# Chlorocebus sabaeus Wolframin ER transmembrane glycoprotein (WFS1) [A0A0D9RUA7]

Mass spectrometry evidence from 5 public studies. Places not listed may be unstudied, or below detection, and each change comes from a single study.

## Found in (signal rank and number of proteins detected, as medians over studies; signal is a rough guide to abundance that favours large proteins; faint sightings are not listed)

Vero E6 cells | rank 990 of 5100 (2 studies, 630 to 1400)
Vero E6 cells (Chlorocebus sabaeus with Severe acute respiratory syndrome coronavirus 2) | rank 1100 of 4300 (4 studies, 700 to 1800)
COS-7 cells | rank 2200 of 7900 (1 study)